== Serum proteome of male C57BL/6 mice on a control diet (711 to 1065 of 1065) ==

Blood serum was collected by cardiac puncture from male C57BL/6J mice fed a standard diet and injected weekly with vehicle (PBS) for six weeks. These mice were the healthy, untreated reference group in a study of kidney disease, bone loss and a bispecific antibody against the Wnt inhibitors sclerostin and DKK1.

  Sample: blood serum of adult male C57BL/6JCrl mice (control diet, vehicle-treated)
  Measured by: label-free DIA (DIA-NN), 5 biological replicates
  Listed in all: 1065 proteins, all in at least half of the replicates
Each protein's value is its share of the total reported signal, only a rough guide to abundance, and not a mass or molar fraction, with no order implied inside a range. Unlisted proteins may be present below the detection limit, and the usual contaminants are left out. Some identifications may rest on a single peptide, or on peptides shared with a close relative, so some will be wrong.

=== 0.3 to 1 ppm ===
Long-chain specific acyl-CoA dehydrogenase, mitochondrial (Acadl); Acetyl-Coenzyme A acetyltransferase 3 (Acat3); Acetylcholinesterase (Ache); Aconitate hydratase, mitochondrial (Aco2); Alpha-actinin-4 (Actn4); Actin-related protein 2 (Actr2); Actin-related protein 3 (Actr3); A disintegrin and metalloproteinase with thrombospondin motifs 1 (Adamts1); ADAMTS-like protein 2 (Adamtsl2); ADAMTS-like protein 4 (Adamtsl4); Adenylosuccinate lyase (Adsl); Aldo-keto reductase family 1 member A1 (Akr1a1); Aldehyde dehydrogenase, mitochondrial (Aldh2); 4-trimethylaminobutyraldehyde dehydrogenase (Aldh9a1); Anthrax toxin receptor 2 (Antxr2); Annexin A2 (Anxa2); Annexin A5 (Anxa5); Acylamino-acid-releasing enzyme (Apeh); Rho GDP-dissociation inhibitor 1 (Arhgdia); Rho GDP-dissociation inhibitor 2 (Arhgdib); Actin-related protein 2/3 complex subunit 4 (Arpc4); Argininosuccinate lyase (Asl); Cyclic AMP-dependent transcription factor ATF-6 alpha (Atf6); ATP synthase F(0) complex subunit f, mitochondrial (Atp5mf); V-type proton ATPase catalytic subunit A (Atp6v1a); Attractin (Atrn).
Tyrosine-protein kinase receptor UFO (Axl); N-acetyllactosaminide beta-1,3-N-acetylglucosaminyltransferase 2 (B3GNT2); Bridging integrator 2 (Bin2); Basigin (Bsg); Complement C4-A (C4a); Calmodulin-1 (Calm1/Calm2/Calm3); Calreticulin (Calr); Calpain small subunit 1 (Capns1); Caveolae-associated protein 2 (Cavin2); T-complex protein 1 subunit epsilon (Cct5); T-complex protein 1 subunit zeta (Cct6a); Endosialin (Cd248); Hematopoietic progenitor cell antigen CD34 (Cd34); Complement decay-accelerating factor, GPI-anchored (Cd55); Cell division control protein 42 homolog (Cdc42); Cofilin-1 (Cfl1); Chitinase-3-like protein 1 (Chi3l1); Cartilage intermediate layer protein 2 (Cilp2); Calcium-activated chloride channel regulator 3A-1 (Clca3a1); Chloride intracellular channel protein 1 (Clic1); Clathrin heavy chain 1 (Cltc); Cytosolic non-specific dipeptidase (Cndp2); Contactin-1 (Cntn1); Collagen alpha-2(V) chain (Col5a2); Collagen alpha-1(VI) chain (Col6a1); von Willebrand factor A domain-containing protein 1 (Col6a3).
Collectin-10 (Colec10); Carboxypeptidase D (Cpd); Protein CREG1 (Creg1); Granulocyte-macrophage colony-stimulating factor receptor subunit alpha (Csf2ra); Dipeptidyl peptidase 1 (Ctsc); Cathepsin O (Ctso); Cytokine-like 1 (Cytl1); Aspartate--tRNA ligase, cytoplasmic (Dars1); Deoxyribonuclease-1 (Dnase1); Desmocollin-2 (Dsc2); Elongation factor 2 (Eef2); EH domain-containing protein 1 (Ehd1); Glutamyl aminopeptidase (Enpep); Ectonucleotide pyrophosphatase/phosphodiesterase family member 7 (Enpp7); Ephrin type-B receptor 4 (Ephb4); Endoplasmic reticulum resident protein 44 (Erp44); S-formylglutathione hydrolase (Esd); Exostosin-1 (Ext1); Coagulation factor VIII (F8); Fatty acid synthase (Fasn); Glutamate--cysteine ligase catalytic subunit (Gclc); Glutamate--cysteine ligase regulatory subunit (Gclm); Glucosaminyl (N-acetyl) transferase 2 (I blood group) (Gcnt2); Gastrokine-2 (Gkn2); Lactoylglutathione lyase (Glo1); Glycolipid transfer protein domain-containing protein 2 (Gltpd2).
Glutamate dehydrogenase 1, mitochondrial (Glud1); Uncharacterized protein C5orf46 homolog (Gm94); Glutathione reductase, mitochondrial (Gsr); H-2 class I histocompatibility antigen, Q8 alpha chain (H2-Q8); Histone H2A type 2-C (H2ac20/Hist2h2aa1); Hydroxyacyl-coenzyme A dehydrogenase, mitochondrial (Hadh); Hemoglobin subunit beta-2 (Hbb-b2); Beta-hexosaminidase subunit alpha (Hexa); Adenosine 5'-monophosphoramidase HINT1 (Hint1); Heterogeneous nuclear ribonucleoprotein K (Hnrnpk); Heat shock 70 kDa protein 1B (Hspa1b/Hspa1a); 10 kDa heat shock protein, mitochondrial (Hspe1); Intercellular adhesion molecule 2 (Icam2); Isocitrate dehydrogenase [NADP], mitochondrial (Idh2); Insulin-like growth factor-binding protein 7 (Igfbp7); Immunoglobulin heavy variable V15-2 (Ighv15-2); Immunoglobulin heavy variable 3-1 (Ighv3-1); Immunoglobulin kappa joining 1 (Igkj1); Immunoglobulin kappa variable 4-57-1 (Igkv4-57-1); Integrin alpha-6 (Itga6); Integrin beta-2 (Itgb2); Laminin subunit beta-1 (Lamb1); Laminin, gamma 1 (Lamc1); Galectin-3-binding protein (Lgals3bp); Lymphocyte antigen 6 complex locus protein G6c (Ly6g6c); Tyrosine-protein kinase Lyn (Lyn).
Lysozyme C-1 (Lyz1); Mucosal addressin cell adhesion molecule 1 (Madcam1); Alpha-mannosidase 2x (Man2a2); Epididymis-specific alpha-mannosidase (Man2b2); Malate dehydrogenase, mitochondrial (Mdh2); Hepatocyte growth factor receptor (Met); Matrix metalloproteinase-19 (Mmp19); Stromelysin-1 (Mmp3); Neutrophil collagenase (Mmp8); 55 kDa erythrocyte membrane protein (Mpp1); C-1-tetrahydrofolate synthase, cytoplasmic (Mthfd1); Neutrophilic granule protein (Ngp); Neurogenic locus notch homolog protein 2 (Notch2); Nuclear transport factor 2 (Nutf2); Odorant-binding protein 1a (Obp1a); Odorant-binding protein 1b (Obp1b); Oncoprotein-induced transcript 3 protein (Oit3); Obg-like ATPase 1 (Ola1); Oncostatin-M-specific receptor subunit beta (Osmr); Ig kappa chain V-V region MOPC 149 (P01636); Ig heavy chain V region 93G7 (P01746); Ig alpha chain C region (P01878); Polyadenylate-binding protein 1 (Pabpc1); Platelet-activating factor acetylhydrolase IB subunit alpha2 (Pafah1b2); Peptidyl-glycine alpha-amidating monooxygenase (Pam); Beta-parvin (Parvb).
Platelet endothelial cell adhesion molecule (Pecam1); 6-phosphogluconate dehydrogenase, decarboxylating (Pgd); D-3-phosphoglycerate dehydrogenase (Phgdh); Polycystin-1 (Pkd1); Fibrocystin-L (Pkhd1l1); Phospholipase A1 member A (Pla1a); Pleckstrin (Plek); Plexin-B1 (Plxnb1); Plexin-B2 (Plxnb2); Peptidyl-prolyl cis-trans isomerase B (Ppib); Proline-rich acidic protein 1 (Prap1); Glucosidase 2 subunit beta (Prkcsh); Endothelial protein C receptor (Procr); Phosphoribosyl pyrophosphate synthase-associated protein 1 (Prpsap1); Proteasome subunit beta type-10 (Psmb10); Proteasome subunit beta type-5 (Psmb5); Proteasome subunit beta type-7 (Psmb7); Proteasome subunit beta type-9 (Psmb9); Inactive tyrosine-protein kinase 7 (Ptk7); Receptor-type tyrosine-protein phosphatase delta (Ptprd); Glycogen phosphorylase, liver form (Pygl); Sulfhydryl oxidase 2 (Qsox2); Ras-related protein Rab-10 (Rab10); Ras-related protein Rab-7a (Rab7a); Ras-related C3 botulinum toxin substrate 1 (Rac1); Lithostathine-1 (Reg1).
Resistin (Retn); 2-iminobutanoate/2-iminopropanoate deaminase (Rida); Large ribosomal subunit protein P2 (Rplp2); Serine--tRNA ligase, cytoplasmic (Sars1); Secretoglobin, family 2B, member 17 (Scgb2b17); P-selectin (Selp); Septin-11 (Septin11/Septin8); SH3 domain-binding glutamic acid-rich-like protein 3 (Sh3bgrl3); Tyrosine-protein phosphatase non-receptor type substrate 1 (Sirpa); ADP/ATP translocase 2 (Slc25a5); Solute carrier family 2, facilitated glucose transporter member 3 (Slc2a3); Staphylococcal nuclease domain-containing protein 1 (Snd1); Sushi, nidogen and EGF-like domain-containing protein 1 (Sned1); Kunitz-type protease inhibitor 1 (Spint1); Spondin-1 (Spon1); Stabilin 1 (Stab1); Stress-induced-phosphoprotein 1 (Stip1); Stomatin (Stom); Transaldolase (Taldo1); Transforming growth factor beta-1 proprotein (Tgfb1); Protein-glutamine gamma-glutamyltransferase 2 (Tgm2); Tyrosine-protein kinase receptor Tie-1 (Tie1); Metalloproteinase inhibitor 2 (Timp2); Tropomyosin alpha-4 chain (Tpm4); Translationally-controlled tumor protein (Tpt1); Tubulin alpha-8 chain (Tuba8).
Thioredoxin domain-containing protein 5 (Txndc5); UTP--glucose-1-phosphate uridylyltransferase (Ugp2); Vimentin (Vim).

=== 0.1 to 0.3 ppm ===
Predicted gene 14744 (5430402E10Rik); Cytosolic acyl coenzyme A thioester hydrolase (Acot7); Alpha-fetoprotein (Afp); Delta-aminolevulinic acid dehydratase (Alad); Alkaline phosphatase, tissue-nonspecific isozyme (Alpl); Annexin A1 (Anxa1); Actin-related protein 2/3 complex subunit 1B (Arpc1b); Actin-related protein 2/3 complex subunit 2 (Arpc2); Neutral ceramidase (Asah2); Argininosuccinate synthase (Ass1); ATP synthase peripheral stalk subunit OSCP, mitochondrial (Atp5po); Calpain-1 catalytic subunit (Capn1); Calpain-2 catalytic subunit (Capn2); CCN family member 2 (Ccn2); T-complex protein 1 subunit gamma (Cct3); T-complex protein 1 subunit theta (Cct8); CMRF35-like molecule 9 (Cd300lg); Cadherin-6 (Cdh6); UMP-CMP kinase (Cmpk1); Cysteine-rich protein 2 (Crip2); Citrate synthase, mitochondrial (Cs); Fractalkine (Cx3cl1); Cytochrome b5 (Cyb5a); NADH-cytochrome b5 reductase 3 (Cyb5r3).
Dynamin-2 (Dnm2); Dermatopontin (Dpt); Dihydropyrimidinase-related protein 2 (Dpysl2); EMILIN-1 (Emilin1); Beta-enolase (Eno3); Protein 4.1 (Epb41); Exostosin-like 1 (Extl1); Ezrin (Ezr); Fatty acid-binding protein 5 (Fabp5); Protein FAM3C (Fam3c); Fibulin-2 (Fbln2); Fibromodulin (Fmod); Growth arrest-specific protein 6 (Gas6); Rab GDP dissociation inhibitor alpha (Gdi1); Gastrokine-1 (Gkn1); Ganglioside GM2 activator (Gm2a); Immunoglobulin kappa variable 8-16 (Gm43218); Glucosamine-6-phosphate deaminase 1 (Gnpda1); Golgi membrane protein 1 (Golm1); Gasdermin-A2 (Gsdma2/Gsdma); Guanylate cyclase activator 2B (Guca2b); Histone H1.1 (H1-1/H1-2/H1-4/…); H-2 class II histocompatibility antigen, A beta chain (H2-Ab1); Hydroxyacylglutathione hydrolase, mitochondrial (Hagh).
Haloacid dehalogenase-like hydrolase domain-containing protein 2 (Hdhd2); Hemicentin-2 (Hmcn2); Heterogeneous nuclear ribonucleoprotein D0 (Hnrnpd/Hnrnpdl); Serine protease hepsin (Hpn); Serine protease HTRA1 (Htra1); Insulin-degrading enzyme (Ide); Interferon gamma inducible protein 47 (Ifi47); Cation-independent mannose-6-phosphate receptor (Igf2r); Immunoglobulin lambda variable 3 (Iglv3); Isochorismatase domain-containing protein 1 (Isoc1); Integrin alpha-5 (Itga5); Mast/stem cell growth factor receptor Kit (Kit); Importin subunit beta-1 (Kpnb1); Lymphocyte activation gene 3 protein (Lag3); Galectin-3 (Lgals3); Vesicular integral-membrane protein VIP36 (Lman2); Leukotriene A-4 hydrolase (Lta4h); Ly6g6f protein (Ly6g6f); Alpha-1,6-mannosyl-glycoprotein 2-beta-N-acetylglucosaminyltransferase (Mgat2); Alpha-1,6-mannosylglycoprotein 6-beta-N-acetylglucosaminyltransferase A (Mgat5); Myeloperoxidase (Mpo); Myosin regulatory light polypeptide 9 (Myl9); ATP-dependent (S)-NAD(P)H-hydrate dehydratase (Naxd); Neurogenic locus notch homolog protein 1 (Notch1).
Neurogenic locus notch homolog protein 3 (Notch3); Neuronal cell adhesion molecule (Nrcam); Vesicle-fusing ATPase (Nsf); Noelin-3 (Olfm3); Olfactomedin-like protein 2B (Olfml2b); Ig heavy chain V region 914 (P18527); Poly(rC)-binding protein 1 (Pcbp1); Programmed cell death 6-interacting protein (Pdcd6ip); ATP-dependent 6-phosphofructokinase, muscle type (Pfkm); Pyruvate kinase PKLR (Pklr); Plakophilin-1 (Pkp1); Plastin-1 (Pls1); Plasmalemma vesicle associated protein (Plvap); Serine/threonine-protein phosphatase PP1-alpha catalytic subunit (Ppp1ca); Lysosomal Pro-X carboxypeptidase (Prcp); cAMP-dependent protein kinase type I-alpha regulatory subunit (Prkar1a); 26S proteasome regulatory subunit 6A (Psmc3); 26S proteasome regulatory subunit 8 (Psmc5); 26S proteasome non-ATPase regulatory subunit 14 (Psmd14); Tyrosine-protein phosphatase non-receptor type 11 (Ptpn11); protein-tyrosine-phosphatase (Ptprb); Peroxidasin homolog (Pxdn); Glycogen phosphorylase, muscle form (Pygm); Ras GTPase-activating protein 3 (Rasa3).
Transforming protein RhoA (Rhoa); Roundabout homolog 1 (Robo1); Large ribosomal subunit protein uL11 (Rpl12); Dolichyl-diphosphooligosaccharide--protein glycosyltransferase subunit 1 (Rpn1); Small ribosomal subunit protein eS10 (Rps10); Small ribosomal subunit protein uS9 (Rps16); Small ribosomal subunit protein uS2 (Rpsa); Stromal cell-derived factor 2 (Sdf2); Vesicle-trafficking protein SEC22b (Sec22b); Methanethiol oxidase (Selenbp2); Serine (or cysteine) peptidase inhibitor, clade A, member 3G (Serpina3g); Sex hormone-binding globulin (Shbg); Zinc transporter ZIP10 (Slc39a10); Spectrin beta chain, non-erythrocytic 1 (Sptbn1); Heterogeneous nuclear ribonucleoprotein Q (Syncrip); T-complex protein 1 subunit alpha (Tcp1); Transferrin receptor protein 2 (Tfr2); Triokinase/FMN cyclase (Tkfc); Tubulin beta-5 chain (Tubb5); Ubiquitin-associated and SH3 domain-containing protein B (Ubash3b); Ubiquitin-conjugating enzyme E2 N (Ube2n); (E3-independent) E2 ubiquitin-conjugating enzyme UBE2O (Ube2o); Ubiquitin carboxyl-terminal hydrolase 5 (Usp5); 14-3-3 protein epsilon (Ywhae).
14-3-3 protein eta (Ywhah); 14-3-3 protein theta (Ywhaq); Zymogen granule membrane protein 16 (Zg16); Zyxin (Zyx).

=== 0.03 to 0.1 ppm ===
A disintegrin and metalloproteinase with thrombospondin motifs 5 (Adamts5); Actin-related protein 2/3 complex subunit 5 (Arpc5); Copper transport protein ATOX1 (Atox1); ATPase inhibitor, mitochondrial (Atp5if1); Biglycan (Bgn); Macrophage-capping protein (Capg); Calcium-regulated heat stable protein 1 (Carhsp1); T-complex protein 1 subunit eta (Cct7); CD177 antigen (Cd177); CD209 antigen-like protein D (Cd209d); Calponin-2 (Cnn2); Collagen alpha-2(VI) chain (Col6a2); DnaJ homolog subfamily B member 11 (Dnajb11); FAT atypical cadherin 1 (Fat1); Guanine nucleotide-binding protein G(I)/G(S)/G(T) subunit beta-2 (Gnb2); Globin d1 (Hbq1a); Hexokinase-1 (Hk1); Kallikrein 1-related peptidase b21 (Klk1b21); Laminin subunit alpha-2 (Lama2); Galectin-9 (Lgals9); Lipase (Lipo3); U6 snRNA-associated Sm-like protein LSm3 (Lsm3); Latent-transforming growth factor beta-binding protein 1 (Ltbp1); Myocilin (Myoc); N-acetylneuraminate-9-phosphate synthase (Nans); Puromycin-sensitive aminopeptidase (Npepps); Olfactomedin-like protein 3 (Olfml3); Programmed cell death protein 6 (Pdcd6); Protein disulfide-isomerase A4 (Pdia4).
Platelet endothelial aggregation receptor 1 (Pear1); Glycerol-3-phosphate phosphatase (Pgp); 5'-3' exonuclease PLD4 (Pld4); Plexin-D1 (Plxnd1); 26S proteasome non-ATPase regulatory subunit 3 (Psmd3); 26S proteasome non-ATPase regulatory subunit 5 (Psmd5); 26S proteasome non-ATPase regulatory subunit 7 (Psmd7); Ras-related protein Rab-27B (Rab27b); Ras-related protein Rab-5C (Rab5c); Regulator of G-protein signaling 10 (Rgs10); Solute carrier family 25 member 3 (Slc25a3); Spectrin alpha chain, non-erythrocytic 1 (Sptan1); Thimet oligopeptidase (Thop1); Triggering receptor expressed on myeloid cells 2 (Trem2); UDP-glucose 6-dehydrogenase (Ugdh); 14-3-3 protein beta/alpha (Ywhab).

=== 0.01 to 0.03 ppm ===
Coronin-7 (Coro7).